def – Peptide deformylase, Bacteroides thetaiotaomicron

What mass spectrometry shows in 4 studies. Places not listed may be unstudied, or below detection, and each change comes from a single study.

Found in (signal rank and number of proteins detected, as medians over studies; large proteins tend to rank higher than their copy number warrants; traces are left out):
* cultured cells — no. 550 of 1900 (4 studies, 310 to 690)
* cultured cells (Bacteroides thetaiotaomicron with Agathobacter rectalis) — no. 640 of 2000 (1 study)

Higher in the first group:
* whole cells of Bacteroides thetaiotaomicron VPI-5482; BT1221 (G6PDH) deletion vs wild type: 1.6x (n=6)